RALA (small monomeric GTPase), Macaca mulatta [F7GPM1]

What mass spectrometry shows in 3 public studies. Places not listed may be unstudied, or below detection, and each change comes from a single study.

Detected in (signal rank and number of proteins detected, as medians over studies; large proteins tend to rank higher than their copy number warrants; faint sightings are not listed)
lung	#330 of 6200 (1 study)
superior temporal gyrus	#640 of 6000 (1 study)
supramarginal gyrus	#680 of 6200 (1 study)
hippocampus	#720 of 5800 (1 study)
hypothalamus	#770 of 6100 (1 study)
dorsolateral prefrontal cortex	#330 of 1100 (1 study)
entorhinal cortex	#380 of 1300 (1 study)
primary visual cortex	#400 of 1200 (1 study)
frontal pole	#950 of 6000 (1 study)
femoral vein	#860 of 3300 (1 study)
seminal plasma	#670 of 1600 (1 study)
pituitary gland	#1800 of 7200 (1 study)
adrenal gland	#1800 of 7100 (1 study)
kidney	#1700 of 5900 (1 study)
cecum	#1800 of 6500 (1 study)
ileocecum	#1800 of 5300 (1 study)
fallopian tube	#2000 of 6400 (1 study)
spleen	#2100 of 6400 (1 study)
stomach	#2200 of 6600 (1 study)
thyroid gland	#2000 of 5000 (1 study)
ovary	#1900 of 4400 (1 study)
heart	#1800 of 3300 (1 study)
aortic arch	#2200 of 4800 (1 study)
pancreas	#2300 of 5300 (1 study)
uterus	#2300 of 4800 (1 study)
carotid artery	#2400 of 4500 (1 study)
femoral artery	#2200 of 3500 (1 study)
duodenum	#3000 of 5900 (1 study)
thymus	#3400 of 6800 (1 study)